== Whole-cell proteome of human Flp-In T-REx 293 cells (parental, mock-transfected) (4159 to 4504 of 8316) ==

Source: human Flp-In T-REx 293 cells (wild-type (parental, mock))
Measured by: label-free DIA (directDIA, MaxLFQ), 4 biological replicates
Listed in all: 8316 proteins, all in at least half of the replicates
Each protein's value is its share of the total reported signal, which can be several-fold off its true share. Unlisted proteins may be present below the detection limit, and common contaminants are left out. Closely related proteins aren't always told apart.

4159. CRYZL1 [O95825] [13 ppm]
4160. PAAF1 [Q9BRP4] [13 ppm]
4161. RSBN1L [Q6PCB5] [13 ppm]
4162. ENTPD6 [O75354] [13 ppm]
4163. OTUD6B [Q8N6M0] [13 ppm]
4164. ADGRE5 [P48960] [13 ppm]
4165. INTS12 [Q96CB8] [13 ppm]
4166. LZIC [Q8WZA0] [13 ppm]
4167. ALG12 [Q9BV10] [13 ppm]
4168. MAPK12 [P53778] [13 ppm]
4169. DUSP12 [Q9UNI6] [13 ppm]
4170. FAH [P16930] [13 ppm]
4171. ZNF146 [Q15072] [13 ppm]
4172. SPATS2L [Q9NUQ6] [13 ppm]
4173. SHC1 [P29353] [13 ppm]
4174. COX16 [Q9P0S2] [13 ppm]
4175. ETHE1 [O95571] [13 ppm]
4176. MAPK14 [Q16539] [13 ppm]
4177. MESD [Q14696] [13 ppm]
4178. NEXN [Q0ZGT2] [13 ppm]
4179. RALGAPB [Q86X10] [13 ppm]
4180. OXNAD1 [Q96HP4] [13 ppm]
4181. LRCH3 [Q96II8] [13 ppm]
4182. SGTB [Q96EQ0] [13 ppm]
4183. ARMC9 [Q7Z3E5] [13 ppm]
4184. GTF2H2C [Q6P1K8] [13 ppm]
4185. CIBAR1 [A1XBS5] [13 ppm]
4186. OXR1 [Q8N573] [13 ppm]
4187. ALG3 [Q92685] [13 ppm]
4188. BPHL [Q86WA6] [13 ppm]
4189. CLCN7 [P51798] [13 ppm]
4190. ILKAP [Q9H0C8] [13 ppm]
4191. TNRC6C [Q9HCJ0] [13 ppm]
4192. ITM2B [Q9Y287] [13 ppm]
4193. MAD2L1BP [Q15013] [13 ppm]
4194. ADAM15 [Q13444] [13 ppm]
4195. TPT1 [P13693] [13 ppm]
4196. INTS14 [Q96SY0] [13 ppm]
4197. PTBP2 [Q9UKA9] [13 ppm]
4198. CENPT [Q96BT3] [13 ppm]
4199. FOXRED2 [Q8IWF2] [13 ppm]
4200. DENND4C [Q5VZ89] [13 ppm]
4201. PDPK2P [Q6A1A2] [13 ppm]
4202. WDR91 [A4D1P6] [13 ppm]
4203. RPS19 [P39019] [13 ppm]
4204. PNMA2 [Q9UL42] [13 ppm]
4205. UQCRH [P07919] [13 ppm]
4206. TICRR [Q7Z2Z1] [13 ppm]
4207. JPH1 [Q9HDC5] [13 ppm]
4208. FBXO7 [Q9Y3I1] [13 ppm]
4209. CBX4 [O00257] [13 ppm]
4210. DNMT3B [Q9UBC3] [13 ppm]
4211. WHR1 [P49842] [13 ppm]
4212. SLC12A6 [Q9UHW9] [13 ppm]
4213. NUF2 [Q9BZD4] [13 ppm]
4214. RTN3 [O95197] [13 ppm]
4215. SLC38A10 [Q9HBR0] [13 ppm]
4216. KNL1 [Q8NG31] [13 ppm]
4217. MCRS1 [Q96EZ8] [13 ppm]
4218. DOCK4 [Q8N1I0] [13 ppm]
4219. STK38 [Q15208] [13 ppm]
4220. EEFSEC [P57772] [12 ppm]
4221. OGFRL1 [Q5TC84] [12 ppm]
4222. JADE3 [Q92613] [12 ppm]
4223. STK39 [Q9UEW8] [12 ppm]
4224. KIF18A [Q8NI77] [12 ppm]
4225. SINHCAF [Q9NP50] [12 ppm]
4226. WNT5B [Q9H1J7] [12 ppm]
4227. GULP1 [Q9UBP9] [12 ppm]
4228. MYO9B [Q13459] [12 ppm]
4229. DAXX [Q9UER7] [12 ppm]
4230. TSEN34 [Q9BSV6] [12 ppm]
4231. EFNB2 [P52799] [12 ppm]
4232. RUSC1 [Q9BVN2] [12 ppm]
4233. EPCAM [P16422] [12 ppm]
4234. GOLPH3L [Q9H4A5] [12 ppm]
4235. SLC5A3 [P53794] [12 ppm]
4236. FBXO22 [Q8NEZ5] [12 ppm]
4237. INPP5A [Q14642] [12 ppm]
4238. GINS2 [Q9Y248] [12 ppm]
4239. EPN2 [O95208] [12 ppm]
4240. SAMD4B [Q5PRF9] [12 ppm]
4241. CRLF3 [Q8IUI8] [12 ppm]
4242. APOOL [Q6UXV4] [12 ppm]
4243. GMPPA [Q96IJ6] [12 ppm]
4244. HNRNPH2 [P55795] [12 ppm]
4245. PACC1 [Q9H813] [12 ppm]
4246. TRUB2 [O95900] [12 ppm]
4247. ENGASE [Q8NFI3] [12 ppm]
4248. METTL17 [Q9H7H0] [12 ppm]
4249. PCSK6 [P29122] [12 ppm]
4250. SLC12A9 [Q9BXP2] [12 ppm]
4251. CASP3 [P42574] [12 ppm]
4252. COPS5 [Q92905] [12 ppm]
4253. PPTC7 [Q8NI37] [12 ppm]
4254. RALGAPA1 [Q6GYQ0] [12 ppm]
4255. CCDC186 [Q7Z3E2] [12 ppm]
4256. CIP2A [Q8TCG1] [12 ppm]
4257. MAP1A [P78559] [12 ppm]
4258. SMAD2 [Q15796] [12 ppm]
4259. MIS12 [Q9H081] [12 ppm]
4260. CENPH [Q9H3R5] [12 ppm]
4261. RNF214 [Q8ND24] [12 ppm]
4262. CDKN2B [P42772] [12 ppm]
4263. GRHPR [Q9UBQ7] [12 ppm]
4264. YJU2B [P13994] [12 ppm]
4265. FIRRM [Q9NSG2] [12 ppm]
4266. BANP [Q8N9N5] [12 ppm]
4267. AMFR [Q9UKV5] [12 ppm]
4268. CEP290 [O15078] [12 ppm]
4269. LLGL2 [Q6P1M3] [12 ppm]
4270. TRAPPC11 [Q7Z392] [12 ppm]
4271. DCK [P27707] [12 ppm]
4272. INPPL1 [O15357] [12 ppm]
4273. DDHD2 [O94830] [12 ppm]
4274. FAM76B [Q5HYJ3] [12 ppm]
4275. ZKSCAN1 [P17029] [12 ppm]
4276. RAVER2 [Q9HCJ3] [12 ppm]
4277. NAGLU [P54802] [12 ppm]
4278. ADRM1 [Q16186] [12 ppm]
4279. PPP1R2/PPP1R2B [P41236] [12 ppm]
4280. MCAM [P43121] [12 ppm]
4281. ARHGAP11A [Q6P4F7] [12 ppm]
4282. DLD [P09622] [12 ppm]
4283. LRRC8E [Q6NSJ5] [12 ppm]
4284. BARD1 [Q99728] [12 ppm]
4285. CISD2 [Q8N5K1] [12 ppm]
4286. MAN2A2 [P49641] [12 ppm]
4287. ATL1 [Q8WXF7] [12 ppm]
4288. WDR62 [O43379] [12 ppm]
4289. UBAC1 [Q9BSL1] [12 ppm]
4290. NHSL3 [Q9P206] [12 ppm]
4291. CACTIN [Q8WUQ7] [12 ppm]
4292. HGFAC [Q04756] [12 ppm]
4293. ASTE1 [Q2TB18] [12 ppm]
4294. RGPD8 [O14715] [12 ppm]
4295. LGMN [Q99538] [12 ppm]
4296. EIF1B/EIF1 [O60739] [12 ppm]
4297. EPN3 [Q9H201] [12 ppm]
4298. ASS1 [P00966] [12 ppm]
4299. KIAA2013 [Q8IYS2] [12 ppm]
4300. ITGA4 [P13612] [12 ppm]
4301. ARF4 [P18085] [12 ppm, detected in 3 of 4]
4302. FXN [Q16595] [12 ppm]
4303. IFT52 [Q9Y366] [12 ppm]
4304. KIF13B [Q9NQT8] [12 ppm]
4305. NUDT9 [Q9BW91] [12 ppm]
4306. LACTB [P83111] [12 ppm]
4307. VRK2 [Q86Y07] [12 ppm]
4308. NDUFB7 [P17568] [12 ppm]
4309. TRIM65 [Q6PJ69] [12 ppm]
4310. OSBPL6 [Q9BZF3] [12 ppm]
4311. HS6ST2 [Q96MM7] [12 ppm]
4312. EPHA3 [P29320] [12 ppm]
4313. RABEP2 [Q9H5N1] [12 ppm]
4314. EMB [Q6PCB8] [12 ppm]
4315. RHOBTB3 [O94955] [12 ppm]
4316. RPUSD4 [Q96CM3] [12 ppm]
4317. ERCC5 [P28715] [12 ppm]
4318. RBFA [Q8N0V3] [12 ppm]
4319. KANSL2 [Q9H9L4] [12 ppm]
4320. ZC3H18 [Q86VM9] [12 ppm]
4321. INPP5K [Q9BT40] [12 ppm]
4322. ACP6 [Q9NPH0] [12 ppm]
4323. ZDHHC13 [Q8IUH4] [12 ppm]
4324. CARMIL1 [Q5VZK9] [12 ppm]
4325. CCDC25 [Q86WR0] [12 ppm]
4326. TTI1 [O43156] [12 ppm]
4327. IFT81 [Q8WYA0] [12 ppm]
4328. MATK [P42679] [12 ppm]
4329. NGRN [Q9NPE2] [12 ppm]
4330. FYN [P06241] [12 ppm]
4331. SAR1B [Q9Y6B6] [12 ppm]
4332. KIFAP3 [Q92845] [12 ppm]
4333. SCAP [Q12770] [12 ppm]
4334. ISL2 [Q96A47] [12 ppm]
4335. EPC2 [Q52LR7] [12 ppm]
4336. RP9 [Q8TA86] [12 ppm]
4337. ACAP2 [Q15057] [12 ppm]
4338. SMAD3 [P84022] [12 ppm]
4339. CBR3 [O75828] [12 ppm]
4340. GPATCH2 [Q9NW75] [12 ppm]
4341. ZIC5 [Q96T25] [12 ppm]
4342. ATG101 [Q9BSB4] [12 ppm]
4343. COBLL1 [Q53SF7] [12 ppm]
4344. SCRN3 [Q0VDG4] [11 ppm]
4345. SYNRG [Q9UMZ2] [11 ppm]
4346. TADA1 [Q96BN2] [11 ppm]
4347. CLSPN [Q9HAW4] [11 ppm]
4348. PHLDB3 [Q6NSJ2] [11 ppm]
4349. SMPDL3B [Q92485] [11 ppm]
4350. FAM107B [Q9H098] [11 ppm]
4351. CALCOCO1 [Q9P1Z2] [11 ppm]
4352. ZNF148 [Q9UQR1] [11 ppm]
4353. PEX3 [P56589] [11 ppm]
4354. RANBP6 [O60518] [11 ppm]
4355. STARD3 [Q14849] [11 ppm]
4356. ERAP1 [Q9NZ08] [11 ppm]
4357. WDFY1 [Q8IWB7] [11 ppm]
4358. ZNF829 [Q3KNS6] [11 ppm]
4359. BAG1 [Q99933] [11 ppm]
4360. TMUB2 [Q71RG4] [11 ppm]
4361. TNFRSF10D [Q9UBN6] [11 ppm]
4362. STAM2 [O75886] [11 ppm]
4363. NUMBL [Q9Y6R0] [11 ppm]
4364. PRDM15 [P57071] [11 ppm]
4365. NSMCE2 [Q96MF7] [11 ppm]
4366. MTRR [Q9UBK8] [11 ppm]
4367. NEPRO [Q6NW34] [11 ppm]
4368. NFRKB [Q6P4R8] [11 ppm]
4369. CNNM4 [Q6P4Q7] [11 ppm]
4370. ANKRD26 [Q9UPS8] [11 ppm]
4371. ULBP2 [Q9BZM5] [11 ppm]
4372. DENND4B [O75064] [11 ppm]
4373. RIMOC1 [A6NDU8] [11 ppm]
4374. IQGAP3 [Q86VI3] [11 ppm]
4375. TBC1D17 [Q9HA65] [11 ppm]
4376. TTC27 [Q6P3X3] [11 ppm]
4377. GCLC [P48506] [11 ppm]
4378. USP20 [Q9Y2K6] [11 ppm]
4379. ARHGAP21 [Q5T5U3] [11 ppm]
4380. OTUD7A [Q8TE49] [11 ppm]
4381. IGSF3 [O75054] [11 ppm]
4382. EIF2AK4 [Q9P2K8] [11 ppm]
4383. CASZ1 [Q86V15] [11 ppm]
4384. VPS11 [Q9H270] [11 ppm]
4385. FNBP1 [Q96RU3] [11 ppm]
4386. PDZD11 [Q5EBL8] [11 ppm]
4387. SETX [Q7Z333] [11 ppm]
4388. TSEN54 [Q7Z6J9] [11 ppm]
4389. COQ10B [Q9H8M1] [11 ppm]
4390. RASSF8 [Q8NHQ8] [11 ppm]
4391. RNF14 [Q9UBS8] [11 ppm]
4392. ECD [O95905] [11 ppm]
4393. MMS22L [Q6ZRQ5] [11 ppm]
4394. PALS1 [Q8N3R9] [11 ppm]
4395. CENPP [Q6IPU0] [11 ppm]
4396. VPS50 [Q96JG6] [11 ppm]
4397. SH2D4A [Q9H788] [11 ppm]
4398. IGSF8 [Q969P0] [11 ppm]
4399. ALKBH1 [Q13686] [11 ppm]
4400. NRCAM [Q92823] [11 ppm]
4401. TSSC4 [Q9Y5U2] [11 ppm]
4402. ZNF711 [Q9Y462] [11 ppm]
4403. CENPI [Q92674] [11 ppm]
4404. CHPF2 [Q9P2E5] [11 ppm]
4405. SAMD1 [Q6SPF0] [11 ppm]
4406. CDC42EP4 [Q9H3Q1] [11 ppm]
4407. FAM76A [Q8TAV0] [11 ppm]
4408. WASHC4 [Q2M389] [11 ppm]
4409. DEPDC1B [Q8WUY9] [11 ppm]
4410. DIPK2A [Q8NDZ4] [11 ppm]
4411. TPGS1 [Q6ZTW0] [11 ppm]
4412. TIAM1 [Q13009] [11 ppm]
4413. HTATIP2 [Q9BUP3] [11 ppm]
4414. GPSM1 [Q86YR5] [11 ppm]
4415. ZCRB1 [Q8TBF4] [11 ppm]
4416. ZNF462 [Q96JM2] [11 ppm]
4417. ATP11B [Q9Y2G3] [11 ppm]
4418. EEF1A2 [Q05639] [11 ppm]
4419. BCAM [P50895] [11 ppm]
4420. MAP3K7 [O43318] [11 ppm]
4421. PRKD2 [Q9BZL6] [11 ppm]
4422. ALKBH4 [Q9NXW9] [11 ppm]
4423. ZNF275 [Q9NSD4] [11 ppm]
4424. NRBP1 [Q9UHY1] [11 ppm]
4425. PNP [P00491] [11 ppm]
4426. VPS53 [Q5VIR6] [11 ppm]
4427. UBL4A [P11441] [11 ppm]
4428. SEPHS1 [P49903] [11 ppm]
4429. MYOM1 [P52179] [11 ppm]
4430. ORC1 [Q13415] [11 ppm]
4431. ABHD6 [Q9BV23] [11 ppm]
4432. TMEM120A [Q9BXJ8] [11 ppm]
4433. ADI1 [Q9BV57] [11 ppm]
4434. STK35 [Q8TDR2] [11 ppm]
4435. INO80C [Q6PI98] [11 ppm]
4436. JUNB [P17275] [11 ppm]
4437. MOB4 [Q9Y3A3] [11 ppm]
4438. CIAO3 [Q9H6Q4] [11 ppm]
4439. MRPL3 [P09001] [11 ppm]
4440. CCNB2 [O95067] [11 ppm]
4441. KCTD9 [Q7L273] [11 ppm]
4442. UCK1 [Q9HA47] [11 ppm]
4443. CYB5R4 [Q7L1T6] [11 ppm]
4444. SECISBP2 [Q96T21] [11 ppm]
4445. TPMT [P51580] [11 ppm]
4446. ZMIZ2 [Q8NF64] [11 ppm]
4447. ZNF217 [O75362] [11 ppm]
4448. SNX19 [Q92543] [11 ppm]
4449. UBR7 [Q8N806] [11 ppm]
4450. BTN2A1 [Q7KYR7] [11 ppm]
4451. CDK8 [P49336] [11 ppm]
4452. ABCC1 [P33527] [11 ppm]
4453. PRDM16 [Q9HAZ2] [11 ppm]
4454. ZFHX4 [Q86UP3] [11 ppm]
4455. RMND5A [Q9H871] [11 ppm]
4456. DYNC2I2 [Q96EX3] [11 ppm]
4457. ITM2C [Q9NQX7] [11 ppm]
4458. TMEM192 [Q8IY95] [11 ppm]
4459. SLC27A3 [Q5K4L6] [11 ppm]
4460. DENR [O43583] [11 ppm]
4461. MARK3 [P27448] [11 ppm]
4462. RB1CC1 [Q8TDY2] [11 ppm]
4463. TMT1B [Q6UX53] [11 ppm]
4464. PTDSS2 [Q9BVG9] [11 ppm]
4465. PIGO [Q8TEQ8] [11 ppm]
4466. TXNDC16 [Q9P2K2] [11 ppm]
4467. CAMK2G [Q13555] [11 ppm]
4468. EXTL2 [Q9UBQ6] [11 ppm]
4469. FANCM [Q8IYD8] [11 ppm]
4470. MPHOSPH10 [O00566] [10 ppm]
4471. SPINDOC [Q9BUA3] [10 ppm]
4472. C1orf159 [Q96HA4] [10 ppm]
4473. EN2 [P19622] [10 ppm]
4474. ARV1 [Q9H2C2] [10 ppm]
4475. DYNLT3 [P51808] [10 ppm]
4476. USP47 [Q96K76] [10 ppm]
4477. TLK2 [Q86UE8] [10 ppm]
4478. WASHC3 [Q9Y3C0] [10 ppm]
4479. APAF1 [O14727] [10 ppm]
4480. NUMB [P49757] [10 ppm]
4481. UBXN6 [Q9BZV1] [10 ppm]
4482. GTF2E2 [P29084] [10 ppm]
4483. RIC8A [Q9NPQ8] [10 ppm]
4484. B3GALNT2 [Q8NCR0] [10 ppm]
4485. MPHOSPH8 [Q99549] [10 ppm]
4486. GUCY1B1 [Q02153] [10 ppm]
4487. DNAJC6 [O75061] [10 ppm]
4488. INPP5F [Q9Y2H2] [10 ppm]
4489. LRIG1 [Q96JA1] [10 ppm]
4490. TMEM41B [Q5BJD5] [10 ppm]
4491. REEP5 [Q00765] [10 ppm]
4492. EFR3A [Q14156] [10 ppm]
4493. SETD7 [Q8WTS6] [10 ppm]
4494. DGLUCY [Q7Z3D6] [10 ppm]
4495. PFKFB2 [O60825] [10 ppm]
4496. LAMTOR2 [Q9Y2Q5] [10 ppm]
4497. UQCC4 [Q4G0I0] [10 ppm]
4498. GPN1 [Q9HCN4] [10 ppm]
4499. GGA3 [Q9NZ52] [10 ppm]
4500. DOCK9 [Q9BZ29] [10 ppm]
4501. PITPNA [Q00169] [10 ppm]
4502. BCL10 [O95999] [10 ppm]
4503. PARS2 [Q7L3T8] [10 ppm]
4504. SPPL2B [Q8TCT7] [10 ppm]